**PF3D7_1250700 Transcription initiation factor IIA subunit 2, putative in Plasmodium falciparum**

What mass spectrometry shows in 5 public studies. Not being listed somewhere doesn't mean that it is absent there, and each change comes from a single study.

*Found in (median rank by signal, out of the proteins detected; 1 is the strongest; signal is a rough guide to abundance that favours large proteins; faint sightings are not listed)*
• asexual blood stage (Plasmodium falciparum with Homo sapiens): rank 1400 of 5900 (1 study)
• cultured cells: rank 1400 of 3800 (2 studies, 820 to 2000)
• stage V gametocytes: rank 1400 of 2300 (1 study)
• cultured cells (Plasmodium falciparum with Homo sapiens): rank 1600 of 2600 (1 study)
• gametocytes: rank 2300 of 4300 (1 study)